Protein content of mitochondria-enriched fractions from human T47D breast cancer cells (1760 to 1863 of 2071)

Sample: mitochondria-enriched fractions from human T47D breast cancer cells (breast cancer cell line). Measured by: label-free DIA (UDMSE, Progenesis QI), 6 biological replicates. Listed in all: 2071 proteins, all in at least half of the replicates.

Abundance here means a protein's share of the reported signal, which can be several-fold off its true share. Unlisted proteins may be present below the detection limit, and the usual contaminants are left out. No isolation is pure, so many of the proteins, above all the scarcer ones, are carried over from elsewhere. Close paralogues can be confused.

USP32 (Ubiquitin carboxyl-terminal hydrolase 32) [Q8NFA0]: 7.5 ppm; APEH (Acylamino-acid-releasing enzyme) [P13798]: 7.5 ppm; USP24 (Ubiquitin carboxyl-terminal hydrolase 24) [Q9UPU5]: 7.5 ppm; RUSC1 (AP-4 complex accessory subunit RUSC1) [Q9BVN2]: 7.4 ppm; KBTBD12 (Kelch repeat and BTB domain-containing protein 12) [Q3ZCT8]: 7.4 ppm; TMEM43 (Transmembrane protein 43) [Q9BTV4]: 7.4 ppm; CALU (Calumenin) [O43852]: 7.4 ppm; XIRP1 (Xin actin-binding repeat-containing protein 1) [Q702N8]: 7.3 ppm; CDC42BPA (Serine/threonine-protein kinase MRCK alpha) [Q5VT25]: 7.3 ppm; POLG (DNA polymerase subunit gamma-1) [P54098]: 7.3 ppm; CLPB (Mitochondrial disaggregase) [Q9H078]: 7.2 ppm; SPATA31G1 (Spermatogenesis-associated protein 31G1) [Q5VYM1]: 7.2 ppm; ARHGEF17 (Rho guanine nucleotide exchange factor 17) [Q96PE2]: 7.2 ppm; PCDHA2 (Protocadherin alpha-2) [Q9Y5H9]: 7.2 ppm.
SLC38A10 (Solute carrier family 38 member 10) [Q9HBR0]: 7.1 ppm; MYO3B (Myosin-IIIb) [Q8WXR4]: 7.1 ppm; YBX3 (Y-box-binding protein 3) [P16989]: 7.1 ppm; MTR (Methionine synthase) [Q99707]: 7 ppm; SEC24C (Protein transport protein Sec24C) [P53992]: 7 ppm; RCOR1 (REST corepressor 1) [Q9UKL0]: 7 ppm; HRAS/NRAS (GTPase HRas) [P01112]: 7 ppm; DLG2 (Disks large homolog 2) [Q15700]: 6.9 ppm; ZNF783 (Zinc finger protein 783) [Q6ZMS7]: 6.9 ppm; TMEM106B (Transmembrane protein 106B) [Q9NUM4]: 6.9 ppm; CNN2 (Calponin-2) [Q99439]: 6.9 ppm; AAAS (Aladin) [Q9NRG9]: 6.9 ppm; SIK3 (Serine/threonine-protein kinase SIK3) [Q9Y2K2]: 6.8 ppm; LOC400499 (Vitellogenin domain-containing protein) [M0QZD8]: 6.8 ppm.
ARFGAP3 (ADP-ribosylation factor GTPase-activating protein 3) [Q9NP61]: 6.7 ppm; VPS8 (Vacuolar protein sorting-associated protein 8 homolog) [Q8N3P4]: 6.7 ppm; GRK3 (G protein-coupled receptor kinase 3) [P35626]: 6.7 ppm; DOCK5 (Dedicator of cytokinesis protein 5) [Q9H7D0]: 6.6 ppm; PAICS (Bifunctional phosphoribosylaminoimidazole carboxylase/phosphoribosylaminoimidazole succinocarboxamide synthetase) [P22234]: 6.6 ppm; TBC1D9B (TBC1 domain family member 9B) [Q66K14]: 6.6 ppm; PFKFB4 (6-phosphofructo-2-kinase/fructose-2,6-bisphosphatase 4) [Q16877]: 6.6 ppm; SEC16A (Protein transport protein Sec16A) [O15027]: 6.5 ppm; SETBP1 (SET-binding protein) [Q9Y6X0]: 6.5 ppm; SF3B1 (Splicing factor 3B subunit 1) [O75533]: 6.4 ppm; PAPSS2 (Bifunctional 3'-phosphoadenosine 5'-phosphosulfate synthase 2) [O95340]: 6.4 ppm; NPAS3 (Neuronal PAS domain-containing protein 3) [Q8IXF0]: 6.3 ppm; NDUFB8 (NADH dehydrogenase [ubiquinone] 1 beta subcomplex subunit 8, mitochondrial) [O95169]: 6.3 ppm; TTC3 (E3 ubiquitin-protein ligase TTC3) [P53804]: 6.2 ppm.
ZMYM1 (Zinc finger MYM-type protein 1) [Q5SVZ6]: 6.2 ppm; SARDH (Sarcosine dehydrogenase, mitochondrial) [Q9UL12]: 6.1 ppm; PML (Protein PML) [P29590]: 6 ppm; IQGAP3 (Ras GTPase-activating-like protein IQGAP3) [Q86VI3]: 6 ppm; DCC (Netrin receptor DCC) [P43146]: 6 ppm; APLP1 (Amyloid beta precursor like protein 1) [P51693]: 6 ppm; TTC41P (Putative tetratricopeptide repeat protein 41) [Q6P2S7]: 6 ppm; EPS8L2 (Epidermal growth factor receptor kinase substrate 8-like protein 2) [Q9H6S3]: 6 ppm; VCP (Transitional endoplasmic reticulum ATPase) [P55072]: 5.9 ppm; FOXK1 (Forkhead box protein K1) [P85037]: 5.9 ppm; EFHD1 (EF-hand domain-containing protein D1) [Q9BUP0]: 5.8 ppm; GM2A (Ganglioside GM2 activator) [P17900]: 5.8 ppm; PPP4R1 (Serine/threonine-protein phosphatase 4 regulatory subunit 1) [Q8TF05]: 5.8 ppm; APBB1 (Amyloid beta precursor protein binding family B member 1) [O00213]: 5.8 ppm.
CEP170 (Centrosomal protein of 170 kDa) [Q5SW79]: 5.8 ppm; CFAP54 (Cilia- and flagella-associated protein 54) [Q96N23]: 5.8 ppm; RNF20 (E3 ubiquitin-protein ligase BRE1A) [Q5VTR2]: 5.8 ppm; MON2 (Protein MON2 homolog) [Q7Z3U7]: 5.7 ppm; KIDINS220 (Kinase D-interacting substrate of 220 kDa) [Q9ULH0]: 5.7 ppm; LLGL2 (LLGL scribble cell polarity complex component 2) [Q6P1M3]: 5.7 ppm; CGN (Cingulin) [Q9P2M7]: 5.7 ppm; KIF24 (Kinesin-like protein KIF24) [Q5T7B8]: 5.7 ppm; CCDC88C (Protein Daple) [Q9P219]: 5.6 ppm; TRIM29 (Tripartite motif-containing protein 29) [Q14134]: 5.6 ppm; SRGAP3 (SLIT-ROBO Rho GTPase-activating protein 3) [O43295]: 5.6 ppm; ME3 (NADP-dependent malic enzyme, mitochondrial) [Q16798]: 5.6 ppm; ALOX5 (Polyunsaturated fatty acid 5-lipoxygenase) [P09917]: 5.6 ppm; CSDE1 (Cold shock domain-containing protein E1) [O75534]: 5.6 ppm.
BSG (Basigin) [P35613]: 5.6 ppm; COL2A1 (Collagen alpha-1(II) chain) [P02458]: 5.6 ppm; COL1A1 (Collagen alpha-1(I) chain) [P02452]: 5.6 ppm; NFIL3 (Nuclear factor interleukin-3-regulated protein) [Q16649]: 5.5 ppm; MTCL1 (Microtubule cross-linking factor 1) [Q9Y4B5]: 5.5 ppm; RAB35 (Ras-related protein Rab-35) [Q15286]: 5.5 ppm; DCTN2 (Dynactin subunit 2) [Q13561]: 5.5 ppm; HECTD4 (Probable E3 ubiquitin-protein ligase HECTD4) [Q9Y4D8]: 5.4 ppm; ASPM (Abnormal spindle-like microcephaly-associated protein) [Q8IZT6]: 5.4 ppm; ZFP1 (Zinc finger protein 1 homolog) [Q6P2D0]: 5.4 ppm; MASP2 (Mannan-binding lectin serine protease 2) [O00187]: 5.4 ppm; CTTNBP2 (Cortactin-binding protein 2) [Q8WZ74]: 5.4 ppm; ALS2 (Alsin) [Q96Q42]: 5.4 ppm; FILIP1 (Filamin-A-interacting protein 1) [Q7Z7B0]: 5.3 ppm.
EPS15 (Epidermal growth factor receptor substrate 15) [P42566]: 5.3 ppm; POLQ (DNA polymerase theta) [O75417]: 5.3 ppm; SPG11 (Spatacsin) [Q96JI7]: 5.3 ppm; NIPSNAP3A/NIPSNAP3B (Protein NipSnap homolog 3A) [Q9UFN0]: 5.2 ppm; GRIN2C (Glutamate receptor ionotropic, NMDA 2C) [Q14957]: 5.2 ppm; ZFYVE16 (Zinc finger FYVE domain-containing protein 16) [Q7Z3T8]: 5.2 ppm; SYCP1 (Synaptonemal complex protein 1) [Q15431]: 5.2 ppm; THEMIS2 (Protein THEMIS2) [Q5TEJ8]: 5.1 ppm; BMS1 (Ribosome biogenesis protein BMS1 homolog) [Q14692]: 5.1 ppm; FSCN1 (Fascin) [Q16658]: 5.1 ppm; CHERP (Calcium homeostasis endoplasmic reticulum protein) [Q8IWX8]: 5.1 ppm; CAND2 (Cullin-associated NEDD8-dissociated protein 2) [O75155]: 5.1 ppm; DYSF (Dysferlin) [O75923]: 5 ppm; PTPDC1 (Protein tyrosine phosphatase domain-containing protein 1) [A2A3K4]: 5 ppm.
TXNDC5 (Thioredoxin domain-containing protein 5) [Q8NBS9]: 4.9 ppm; CNKSR2 (Connector enhancer of kinase suppressor of ras 2) [Q8WXI2]: 4.9 ppm; CCDC15 (Coiled-coil domain-containing protein 15) [Q0P6D6]: 4.9 ppm; PNMA1 (Paraneoplastic antigen Ma1) [Q8ND90]: 4.9 ppm; AKT1/AKT3 (RAC-alpha serine/threonine-protein kinase) [P31749]: 4.9 ppm; ARPP21 (cAMP-regulated phosphoprotein 21) [Q9UBL0]: 4.8 ppm.